Protein composition of mouse interscapular brown adipose tissue across diet-induced obesity and weight loss (rows 1–320 of 6083)

Interscapular brown fat pads from male mice that were lean, obese on a high-fat diet, or losing weight after obesity were analysed whole by label-free data-independent mass spectrometry. All conditions are pooled here. Brown adipocytes burn fatty acids to produce heat, using uncoupling protein 1 to dissipate the mitochondrial proton gradient.

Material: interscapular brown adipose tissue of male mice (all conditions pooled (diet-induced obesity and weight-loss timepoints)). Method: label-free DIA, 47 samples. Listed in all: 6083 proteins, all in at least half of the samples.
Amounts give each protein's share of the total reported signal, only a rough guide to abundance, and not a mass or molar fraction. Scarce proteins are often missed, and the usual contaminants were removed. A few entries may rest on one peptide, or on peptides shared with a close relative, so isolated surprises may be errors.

  Hemoglobin subunit beta-1 (Hbb-b1): 31000 ppm
  Glycerol-3-phosphate dehydrogenase [NAD(+)], cytoplasmic (Gpd1): 21000 ppm
  Fatty acid-binding protein, adipocyte (Fabp4): 19000 ppm
  Fatty acid synthase (Fasn): 16000 ppm
  Aconitate hydratase, mitochondrial (Aco2): 15000 ppm
  Hemoglobin subunit alpha (Hba): 15000 ppm
  3-ketoacyl-CoA thiolase, mitochondrial (Acaa2): 12000 ppm
  Mitochondrial brown fat uncoupling protein 1 (Ucp1): 11000 ppm
  Alpha-enolase (Eno1): 11000 ppm
  Albumin (Alb): 10000 ppm
  Citrate synthase, mitochondrial (Cs): 10000 ppm
  Fructose-bisphosphate aldolase A (Aldoa): 9800 ppm
  Trifunctional enzyme subunit beta, mitochondrial (Hadhb): 9400 ppm
  Electron transfer flavoprotein subunit beta (Etfb): 9200 ppm
  Histone H2A type 1-B (H2ac4/H2ac6/H2ac7/…): 7900 ppm
  Glyceraldehyde-3-phosphate dehydrogenase (Gapdh): 7900 ppm
  Malate dehydrogenase, mitochondrial (Mdh2): 7800 ppm
  Electron transfer flavoprotein subunit alpha, mitochondrial (Etfa): 7700 ppm
  Histone H4 (H4c1): 7600 ppm
  Pyruvate kinase PKM (Pkm): 7000 ppm
  Trifunctional enzyme subunit alpha, mitochondrial (Hadha): 6800 ppm
  Carbonic anhydrase 3 (Ca3): 6600 ppm
  Long-chain specific acyl-CoA dehydrogenase, mitochondrial (Acadl): 6600 ppm
  L-lactate dehydrogenase A chain (Ldha): 6600 ppm
  Cytochrome c oxidase subunit NDUFA4 (Ndufa4): 6400 ppm
  ATP-citrate synthase (Acly): 6300 ppm
  Pyruvate dehydrogenase E1 component subunit beta, mitochondrial (Pdhb): 6300 ppm
  Glycerol-3-phosphate dehydrogenase, mitochondrial (Gpd2): 6000 ppm
  Very long-chain specific acyl-CoA dehydrogenase, mitochondrial (Acadvl): 5900 ppm
  2,4-dienoyl-CoA reductase [(3E)-enoyl-CoA-producing], mitochondrial (Decr1): 5900 ppm
  ADP/ATP translocase 2 (Slc25a5): 5800 ppm
  Glycerol-3-phosphate dehydrogenase 1-like protein (Gpd1l): 5800 ppm
  2-oxoglutarate dehydrogenase complex component E1 (Ogdh): 5700 ppm
  Transketolase (Tkt): 5300 ppm
  Isocitrate dehydrogenase [NAD] subunit alpha, mitochondrial (Idh3a): 5300 ppm
  Cytochrome c oxidase subunit 5A, mitochondrial (Cox5a): 5200 ppm
  Cytochrome c, somatic (Cycs): 5000 ppm
  Cytochrome b-c1 complex subunit 2, mitochondrial (Uqcrc2): 5000 ppm
  Succinate--CoA ligase [ADP-forming] subunit beta, mitochondrial (Sucla2): 4800 ppm
  Elongation factor 1-alpha 1 (Eef1a1): 4800 ppm
  Creatine kinase M-type (Ckm): 4600 ppm
  Pyruvate dehydrogenase E1 component subunit alpha, somatic form, mitochondrial (Pdha1): 4500 ppm
  Dihydrolipoyllysine-residue acetyltransferase component of pyruvate dehydrogenase complex, mitochondrial (Dlat): 4500 ppm
  Cytochrome c oxidase subunit 4 isoform 1, mitochondrial (Cox4i1): 4200 ppm
  Histone H2B type 1-M (H2bc14/H2bc9/H2bc18/…): 4200 ppm
  Pyruvate carboxylase, mitochondrial (Pc): 4200 ppm
  Long-chain-fatty-acid--CoA ligase 1 (Acsl1): 4200 ppm
  Cytochrome c oxidase subunit 5B, mitochondrial (Cox5b): 4100 ppm
  Enoyl-CoA delta isomerase 1, mitochondrial (Eci1): 4100 ppm
  Succinate dehydrogenase [ubiquinone] flavoprotein subunit, mitochondrial (Sdha): 3900 ppm
  Medium-chain specific acyl-CoA dehydrogenase, mitochondrial (Acadm): 3800 ppm
  Histone H3.3C (H3-5/H3-3a): 3800 ppm
  Histone H1.3 (H1-3): 3800 ppm
  Actin, cytoplasmic 2 (Actg1): 3700 ppm
  Cytochrome b-c1 complex subunit 7 (Uqcrb): 3600 ppm
  Cytochrome c oxidase subunit 6C (Cox6c): 3500 ppm
  Superoxide dismutase [Cu-Zn] (Sod1): 3500 ppm
  Succinate dehydrogenase [ubiquinone] iron-sulfur subunit, mitochondrial (Sdhb): 3300 ppm
  10 kDa heat shock protein, mitochondrial (Hspe1): 3200 ppm
  Fumarate hydratase, mitochondrial (Fh): 3200 ppm
  Hydroxyacyl-coenzyme A dehydrogenase, mitochondrial (Hadh): 3200 ppm
  Phosphoglycerate kinase 1 (Pgk1): 3200 ppm
  Perilipin-1 (Plin1): 3200 ppm
  Dihydrolipoyl dehydrogenase, mitochondrial (Dld): 3100 ppm
  14-3-3 protein gamma (Ywhag): 3000 ppm
  NADP-dependent malic enzyme (Me1): 3000 ppm
  Superoxide dismutase [Mn], mitochondrial (Sod2): 3000 ppm
  Succinate--CoA ligase [ADP/GDP-forming] subunit alpha, mitochondrial (Suclg1): 2900 ppm
  Peptidyl-prolyl cis-trans isomerase A (Ppia): 2800 ppm
  Mitochondrial pyruvate carrier 2 (Mpc2): 2800 ppm
  Acetyl-CoA acetyltransferase, mitochondrial (Acat1): 2700 ppm
  ADP/ATP translocase 1 (Slc25a4): 2700 ppm
  Carboxylesterase 1D (Ces1d): 2700 ppm
  Vimentin (Vim): 2600 ppm
  Cytochrome c oxidase subunit 2 (Mtco2): 2600 ppm
  ATP synthase F(1) complex subunit alpha, mitochondrial (Atp5f1a): 2600 ppm
  Enoyl-CoA hydratase, mitochondrial (Echs1): 2500 ppm
  Glycogen phosphorylase, muscle form (Pygm): 2500 ppm
  Histone H2B type 2-E (H2bc21): 2500 ppm
  Cytochrome c1, heme protein, mitochondrial (Cyc1): 2500 ppm
  Thioredoxin-dependent peroxide reductase, mitochondrial (Prdx3): 2400 ppm
  ATP synthase F(1) complex catalytic subunit beta, mitochondrial (Atp5f1b): 2400 ppm
  Methylmalonate-semialdehyde/malonate-semialdehyde dehydrogenase [acylating], mitochondrial (Aldh6a1): 2400 ppm
  Histone H1.4 (H1-4): 2400 ppm
  Solute carrier family 25 member 3 (Slc25a3): 2300 ppm
  Cytochrome b-c1 complex subunit 1, mitochondrial (Uqcrc1): 2300 ppm
  Mitochondrial carnitine/acylcarnitine carrier protein (Slc25a20): 2200 ppm
  Dihydrolipoyllysine-residue succinyltransferase component of 2-oxoglutarate dehydrogenase complex, mitochondrial (Dlst): 2200 ppm
  6-phosphogluconate dehydrogenase, decarboxylating (Pgd): 2200 ppm
  Cytochrome b-c1 complex subunit Rieske, mitochondrial (Uqcrfs1): 2200 ppm
  Malate dehydrogenase, cytoplasmic (Mdh1): 2200 ppm
  Acetyl-CoA carboxylase 1 (Acaca): 2100 ppm
  Gamma-enolase (Eno2): 2100 ppm
  60 kDa heat shock protein, mitochondrial (Hspd1): 2000 ppm
  26S proteasome non-ATPase regulatory subunit 4 (Psmd4): 2000 ppm
  Elongation factor Tu, mitochondrial (Tufm): 2000 ppm
  Phosphoglycerate mutase 1 (Pgam1): 2000 ppm
  Phosphoglycerate mutase 2 (Pgam2): 2000 ppm
  Electron transfer flavoprotein-ubiquinone oxidoreductase, mitochondrial (Etfdh): 1900 ppm
  Isocitrate dehydrogenase [NAD] subunit gamma 1, mitochondrial (Idh3g): 1900 ppm
  NADH dehydrogenase [ubiquinone] 1 alpha subcomplex subunit 10, mitochondrial (Ndufa10): 1900 ppm
  Aldehyde dehydrogenase, mitochondrial (Aldh2): 1900 ppm
  Polyubiquitin-B (Ubb/Ubc/Rps27a/…): 1900 ppm
  NADH dehydrogenase [ubiquinone] 1 alpha subcomplex subunit 13 (Ndufa13): 1900 ppm
  Collagen alpha-1(I) chain (Col1a1): 1800 ppm
  Peroxiredoxin-5, mitochondrial (Prdx5): 1800 ppm
  NADH dehydrogenase [ubiquinone] iron-sulfur protein 2, mitochondrial (Ndufs2): 1700 ppm
  NADH-ubiquinone oxidoreductase 75 kDa subunit, mitochondrial (Ndufs1): 1700 ppm
  Isocitrate dehydrogenase [NADP], mitochondrial (Idh2): 1700 ppm
  Heat shock-related 70 kDa protein 2 (Hspa2): 1700 ppm
  Carnitine O-palmitoyltransferase 2, mitochondrial (Cpt2): 1700 ppm
  LETM1 domain-containing protein 1 (Letmd1): 1700 ppm
  Heat shock cognate 71 kDa protein (Hspa8): 1700 ppm
  Cytochrome b-c1 complex subunit 9 (Uqcr10): 1700 ppm
  Stress-70 protein, mitochondrial (Hspa9): 1600 ppm
  Phosphoglycerate kinase 2 (Pgk2): 1600 ppm
  Propionyl-CoA carboxylase alpha chain, mitochondrial (Pcca): 1600 ppm
  Triosephosphate isomerase (Tpi1): 1600 ppm
  1-acyl-sn-glycerol-3-phosphate acyltransferase beta (Agpat2): 1600 ppm
  Parvalbumin alpha (Pvalb): 1600 ppm
  GRIP and coiled-coil domain-containing protein 2 (Gcc2): 1600 ppm
  Non-selective voltage-gated ion channel VDAC1 (Vdac1): 1500 ppm
  Non-selective voltage-gated ion channel VDAC2 (Vdac2): 1500 ppm
  Peroxiredoxin-1 (Prdx1): 1500 ppm
  Cytochrome c oxidase subunit 6A1, mitochondrial (Cox6a1): 1500 ppm
  Tubulin alpha-3 chain (Tuba3a): 1500 ppm
  Pseudouridylate synthase 7 homolog (Pus7): 1500 ppm
  Platelet glycoprotein 4 (Cd36): 1500 ppm
  Transaldolase (Taldo1): 1500 ppm
  NADH dehydrogenase [ubiquinone] flavoprotein 1, mitochondrial (Ndufv1): 1400 ppm
  Tricarboxylate transport protein, mitochondrial (Slc25a1): 1400 ppm
  NADH dehydrogenase [ubiquinone] 1 alpha subcomplex subunit 9, mitochondrial (Ndufa9): 1400 ppm
  Beta-enolase (Eno3): 1400 ppm
  Prohibitin-2 (Phb2): 1400 ppm
  EH domain-containing protein 2 (Ehd2): 1400 ppm
  Collagen alpha-2(I) chain (Col1a2): 1400 ppm
  Cytochrome b-c1 complex subunit 8 (Uqcrq): 1400 ppm
  Alpha-methylacyl-CoA racemase (Amacr): 1400 ppm
  Prolargin (Prelp): 1400 ppm
  Myosin light chain 3 (Myl3): 1400 ppm
  Short-chain specific acyl-CoA dehydrogenase, mitochondrial (Acads): 1300 ppm
  L-lactate dehydrogenase B chain (Ldhb): 1300 ppm
  Caveolae-associated protein 1 (Cavin1): 1300 ppm
  Tubulin alpha-1C chain (Tuba1c): 1300 ppm
  Annexin A5 (Anxa5): 1300 ppm
  Alpha-1-antitrypsin 1-4 (Serpina1d): 1300 ppm
  Phosphoglucomutase-1 (Pgm1): 1300 ppm
  3-hydroxyisobutyrate dehydrogenase, mitochondrial (Hibadh): 1300 ppm
  Tropomyosin alpha-3 chain (Tpm3): 1300 ppm
  Tropomyosin beta chain (Tpm2): 1300 ppm
  Ethylmalonyl-CoA decarboxylase (Echdc1): 1300 ppm
  Glycogen phosphorylase, liver form (Pygl): 1300 ppm
  NADH dehydrogenase [ubiquinone] 1 beta subcomplex subunit 10 (Ndufb10): 1200 ppm
  Glutamine amidotransferase-like class 1 domain-containing protein 3, mitochondrial (Gatd3): 1200 ppm
  Peroxiredoxin-6 (Prdx6): 1200 ppm
  Tubulin beta-4B chain (Tubb4b): 1200 ppm
  Glucose-6-phosphate isomerase (Gpi): 1200 ppm
  Cytochrome c oxidase subunit 1 (Mtco1): 1200 ppm
  Acyl-CoA-binding protein (Dbi): 1200 ppm
  KH domain-containing, RNA-binding, signal transduction-associated protein 1 (Khdrbs1): 1200 ppm
  Serotransferrin (Tf): 1200 ppm
  Fatty acid-binding protein, heart (Fabp3): 1200 ppm
  Glutamine synthetase (Glul): 1100 ppm
  NADH dehydrogenase [ubiquinone] 1 beta subcomplex subunit 4 (Ndufb4): 1100 ppm
  Annexin A6 (Anxa6): 1100 ppm
  Isocitrate dehydrogenase [NADP] cytoplasmic (Idh1): 1100 ppm
  Mitochondrial pyruvate carrier 1 (Mpc1): 1100 ppm
  Apolipoprotein A-I (Apoa1): 1100 ppm
  Cytochrome c oxidase subunit 6B1 (Cox6b1): 1100 ppm
  Heat shock protein HSP 90-beta (Hsp90ab1): 1100 ppm
  Adenylate kinase isoenzyme 1 (Ak1): 1000 ppm
  Prohibitin 1 (Phb1): 1000 ppm
  Propionyl-CoA carboxylase beta chain, mitochondrial (Pccb): 1000 ppm
  Myosin-1 (Myh1): 1000 ppm
  Very-long-chain 3-oxoacyl-CoA reductase (Hsd17b12): 1000 ppm
  Annexin A2 (Anxa2): 1000 ppm
  NADH dehydrogenase [ubiquinone] 1 alpha subcomplex subunit 8 (Ndufa8): 1000 ppm
  Atypical kinase COQ8A, mitochondrial (Coq8a): 990 ppm
  Amine oxidase [copper-containing] 3 (Aoc3): 990 ppm
  14-3-3 protein beta/alpha (Ywhab): 990 ppm
  NADH dehydrogenase [ubiquinone] 1 beta subcomplex subunit 8, mitochondrial (Ndufb8): 980 ppm
  NADH dehydrogenase [ubiquinone] 1 alpha subcomplex subunit 12 (Ndufa12): 980 ppm
  Galectin-1 (Lgals1): 960 ppm
  ATP-dependent 6-phosphofructokinase, liver type (Pfkl): 950 ppm
  MICOS complex subunit Mic60 (Immt): 940 ppm
  Isovaleryl-CoA dehydrogenase, mitochondrial (Ivd): 940 ppm
  Cathepsin B (Ctsb): 940 ppm
  Mitochondrial 2-oxoglutarate/malate carrier protein (Slc25a11): 940 ppm
  von Willebrand factor A domain-containing protein 8 (Vwa8): 920 ppm
  NADH dehydrogenase [ubiquinone] iron-sulfur protein 3, mitochondrial (Ndufs3): 920 ppm
  Phosphatidylethanolamine-binding protein 1 (Pebp1): 910 ppm
  1,4-alpha-glucan-branching enzyme (Gbe1): 910 ppm
  Carnitine O-palmitoyltransferase 1, muscle isoform (Cpt1b): 900 ppm
  Carnitine O-acetyltransferase (Crat): 900 ppm
  Guanine nucleotide-binding protein G(I)/G(S)/G(T) subunit beta-2 (Gnb2): 900 ppm
  Sarcoplasmic/endoplasmic reticulum calcium ATPase 1 (Atp2a1): 900 ppm
  Adenylate kinase 2, mitochondrial (Ak2): 890 ppm
  3-hydroxyisobutyryl-CoA hydrolase, mitochondrial (Hibch): 890 ppm
  Acyl-coenzyme A thioesterase 1 (Acot1): 870 ppm
  NADH dehydrogenase [ubiquinone] iron-sulfur protein 8, mitochondrial (Ndufs8): 870 ppm
  ADP-ribosylation factor-binding protein GGA1 (Gga1): 870 ppm
  Apoptosis-inducing factor 1, mitochondrial (Aifm1): 860 ppm
  Citramalyl-CoA lyase, mitochondrial (Clybl): 860 ppm
  Peroxiredoxin-2 (Prdx2): 830 ppm
  NADH dehydrogenase [ubiquinone] 1 alpha subcomplex assembly factor 2 (Ndufaf2): 830 ppm
  Hormone-sensitive lipase (Lipe): 820 ppm
  Microsomal glutathione S-transferase 1 (Mgst1): 820 ppm
  Glutathione S-transferase Mu 7 (Gstm7): 810 ppm
  Glutathione S-transferase Mu 1 (Gstm1): 790 ppm
  Acetyl-CoA acetyltransferase, cytosolic (Acat2): 790 ppm
  Prosaposin (Psap): 790 ppm
  Lumican (Lum): 790 ppm
  Basigin (Bsg): 790 ppm
  Nucleoside diphosphate kinase B (Nme2): 780 ppm
  Pyruvate dehydrogenase protein X component, mitochondrial (Pdhx): 770 ppm
  O-phosphoseryl-tRNA(Sec) selenium transferase (Sepsecs): 770 ppm
  Myosin light chain 1/3, skeletal muscle isoform (Myl1): 770 ppm
  Trans-1,2-dihydrobenzene-1,2-diol dehydrogenase (Dhdh): 760 ppm
  Elongation factor 2 (Eef2): 760 ppm
  Transitional endoplasmic reticulum ATPase (Vcp): 760 ppm
  Mitochondrial proton/calcium exchanger protein (Letm1): 750 ppm
  Eukaryotic initiation factor 4A-I (Eif4a1): 750 ppm
  Calmodulin-1 (Calm1/Calm2/Calm3): 740 ppm
  NADH-ubiquinone oxidoreductase chain 5 (Mtnd5): 740 ppm
  Lipoamide acyltransferase component of branched-chain alpha-keto acid dehydrogenase complex, mitochondrial (Dbt): 730 ppm
  Endoplasmic reticulum chaperone BiP (Hspa5): 730 ppm
  NADH dehydrogenase [ubiquinone] 1 alpha subcomplex subunit 6 (Ndufa6): 720 ppm
  Succinate dehydrogenase cytochrome b560 subunit, mitochondrial (Sdhc): 720 ppm
  Small ribosomal subunit protein uS9 (Rps16): 710 ppm
  Succinate--CoA ligase [GDP-forming] subunit beta, mitochondrial (Suclg2): 710 ppm
  NADH dehydrogenase [ubiquinone] 1 alpha subcomplex subunit 1 (Ndufa1): 710 ppm
  Sorting and assembly machinery component 50 homolog (Samm50): 690 ppm
  Enoyl-[acyl-carrier-protein] reductase, mitochondrial (Mecr): 690 ppm
  Large ribosomal subunit protein eL6 (Rpl6): 680 ppm
  Phosphoenolpyruvate carboxykinase, cytosolic [GTP] (Pck1): 680 ppm
  Acyl-CoA dehydrogenase family member 10 (Acad10): 680 ppm
  Cytochrome c oxidase subunit 7A1, mitochondrial (Cox7a1): 670 ppm
  Radixin (Rdx): 660 ppm
  Small ribosomal subunit protein uS11 (Rps14): 660 ppm
  Acetyl-CoA carboxylase 2 (Acacb): 660 ppm
  Myosin-7 (Myh7): 660 ppm
  Caveolin-1 (Cav1): 650 ppm
  Cytochrome c oxidase subunit 7C, mitochondrial (Cox7c): 650 ppm
  Small ribosomal subunit protein uS3 (Rps3): 650 ppm
  Hemopexin (Hpx): 640 ppm
  Small ribosomal subunit protein uS13 (Rps18): 640 ppm
  Transthyretin (Ttr): 640 ppm
  NADH dehydrogenase [ubiquinone] iron-sulfur protein 4, mitochondrial (Ndufs4): 640 ppm
  Ferritin light chain 1 (Ftl1): 640 ppm
  Mitochondrial carrier homolog 2 (Mtch2): 640 ppm
  Hexokinase-2 (Hk2): 640 ppm
  Large ribosomal subunit protein uL30 (Rpl7): 640 ppm
  Myosin-7B (Myh7b): 620 ppm
  Very-long-chain enoyl-CoA reductase (Tecr): 620 ppm
  Transmembrane protein 14C (Tmem14c): 620 ppm
  Decorin (Dcn): 620 ppm
  NADH dehydrogenase [ubiquinone] 1 beta subcomplex subunit 3 (Ndufb3): 620 ppm
  ATP synthase F(1) complex subunit gamma, mitochondrial (Atp5f1c): 620 ppm
  Regulator of microtubule dynamics protein 1 (Rmdn1): 610 ppm
  NADH dehydrogenase [ubiquinone] 1 alpha subcomplex subunit 2 (Ndufa2): 610 ppm
  14-3-3 protein epsilon (Ywhae): 610 ppm
  Heterogeneous nuclear ribonucleoproteins A2/B1 (Hnrnpa2b1): 600 ppm
  Maleylacetoacetate isomerase (Gstz1): 600 ppm
  GTP:AMP phosphotransferase AK3, mitochondrial (Ak3): 600 ppm
  ATP synthase peripheral stalk subunit OSCP, mitochondrial (Atp5po): 600 ppm
  Actin, aortic smooth muscle (Acta2): 590 ppm
  Dehydrogenase/reductase SDR family member 7 (Dhrs7): 590 ppm
  NADH dehydrogenase [ubiquinone] 1 alpha subcomplex subunit 7 (Ndufa7): 590 ppm
  NADH dehydrogenase [ubiquinone] iron-sulfur protein 6, mitochondrial (Ndufs6): 590 ppm
  Non-selective voltage-gated ion channel VDAC3 (Vdac3): 590 ppm
  MICOS complex subunit Mic26 (Apoo): 590 ppm
  Caveolae-associated protein 2 (Cavin2): 590 ppm
  Small ribosomal subunit protein RACK1 (Rack1): 590 ppm
  Glutamate dehydrogenase 1, mitochondrial (Glud1): 590 ppm
  Large ribosomal subunit protein uL15 (Rpl27a): 580 ppm
  (3R)-3-hydroxyacyl-CoA dehydrogenase (Hsd17b8): 580 ppm
  NADH dehydrogenase [ubiquinone] 1 alpha subcomplex subunit 5 (Ndufa5): 580 ppm
  Cathepsin D (Ctsd): 580 ppm
  Delta(3,5)-Delta(2,4)-dienoyl-CoA isomerase, mitochondrial (Ech1): 580 ppm
  Alpha-1-antitrypsin 1-1 (Serpina1a): 580 ppm
  Ubiquinone biosynthesis protein COQ9, mitochondrial (Coq9): 570 ppm
  NADH dehydrogenase [ubiquinone] 1 beta subcomplex subunit 6 (Ndufb6): 570 ppm
  3-hydroxyacyl-CoA dehydrogenase type-2 (Hsd17b10): 560 ppm
  CDGSH iron-sulfur domain-containing protein 1 (Cisd1): 560 ppm
  Acetoacetyl-CoA synthetase (Aacs): 560 ppm
  Serine protease inhibitor A3K (Serpina3k): 550 ppm
  Large ribosomal subunit protein P2 (Rplp2): 550 ppm
  ATP synthase F(0) complex subunit f, mitochondrial (Atp5mf): 550 ppm
  Amine oxidase [flavin-containing] B (Maob): 550 ppm
  Adipocyte plasma membrane-associated protein (Apmap): 550 ppm
  Glucose-6-phosphate 1-dehydrogenase X (G6pdx): 540 ppm
  Profilin-1 (Pfn1): 540 ppm
  Cytochrome b-c1 complex subunit 10 (Uqcr11): 540 ppm
  Collagen alpha-1(VI) chain (Col6a1): 540 ppm
  Collagen alpha-2(VI) chain (Col6a2): 540 ppm
  MICOS complex subunit Mic19 (Chchd3): 540 ppm
  Small ribosomal subunit protein uS2 (Rpsa): 540 ppm
  Ferritin heavy chain (Fth1): 540 ppm
  ATP synthase peripheral stalk subunit d, mitochondrial (Atp5pd): 520 ppm
  Elongation factor 1-gamma (Eef1g): 520 ppm
  14-3-3 protein zeta/delta (Ywhaz): 520 ppm
  Large ribosomal subunit protein eL8 (Rpl7a): 520 ppm
  Cytochrome b (Mt-Cyb): 520 ppm
  Peroxiredoxin-like 2A (Prxl2a): 520 ppm
  Myoglobin (Mb): 510 ppm
  NADH-ubiquinone oxidoreductase chain 1 (Mtnd1): 510 ppm
  Large ribosomal subunit protein eL13 (Rpl13): 510 ppm
  Histone H1.2 (H1-2): 510 ppm
  ADP-ribosylation factor 3 (Arf3/Arf1): 510 ppm
  Inorganic pyrophosphatase (Ppa1): 500 ppm
  Glutathione S-transferase P 1 (Gstp1): 500 ppm
  Histone H1.0 (H1-0): 500 ppm
  Ras-related protein Rab-11B (Rab11b): 500 ppm
  2-oxoisovalerate dehydrogenase subunit alpha, mitochondrial (Bckdha): 490 ppm
  GrpE protein homolog 1, mitochondrial (Grpel1): 490 ppm
  Myosin-4 (Myh4): 490 ppm
  ATP synthase F(0) complex subunit g, mitochondrial (Atp5mg): 490 ppm
  Protein disulfide-isomerase A3 (Pdia3): 490 ppm
  Acyl-coenzyme A thioesterase 13 (Acot13): 490 ppm
  Myosin light chain 4 (Myl4): 490 ppm

Uncoupling protein 1 ranks high, together with enzymes of mitochondrial fatty-acid beta-oxidation, the citric acid cycle and the respiratory chain, as expected for a thermogenic tissue. Fatty acid synthase and ATP-citrate synthase point to active lipogenesis. Haemoglobin at the top reflects the tissue's rich blood supply, and muscle creatine kinase probably comes from adjacent skeletal muscle.